**chromosome 14 open reading frame 166 (C14orf166), Sus scrofa**

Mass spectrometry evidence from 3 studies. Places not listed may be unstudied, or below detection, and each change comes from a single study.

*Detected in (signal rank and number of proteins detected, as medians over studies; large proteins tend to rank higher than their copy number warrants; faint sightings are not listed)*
granulosa cells; rank 330 of 4300 (1 study)
right atrium; rank 660 of 5200 (1 study)
left atrium; rank 720 of 5200 (1 study)
left ventricle; rank 730 of 5000 (1 study)
right ventricle; rank 740 of 5000 (1 study)
peripheral blood mononuclear cells; rank 620 of 2800 (1 study)